## Zinc-regulated GTPase metalloprotein activator 1F (ZNG1F), Homo sapiens

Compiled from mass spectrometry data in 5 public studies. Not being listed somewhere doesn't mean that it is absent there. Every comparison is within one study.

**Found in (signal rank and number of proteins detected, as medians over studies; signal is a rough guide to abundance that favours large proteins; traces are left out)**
urothelial tumor cells  #2500 of 3700 (1 study)
iPSC-derived macrophages  #4000 of 9100 (1 study)
THP-1 macrophages  #4000 of 7100 (1 study)
THP-1 macrophages (Homo sapiens with Vaccinia virus)  #4100 of 7200 (1 study)
HT-29 cells  #4200 of 7500 (1 study)

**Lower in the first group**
long-term estrogen deprivation vs parental regular medium — human MCF7 breast cancer cells — 2.2x (n=3)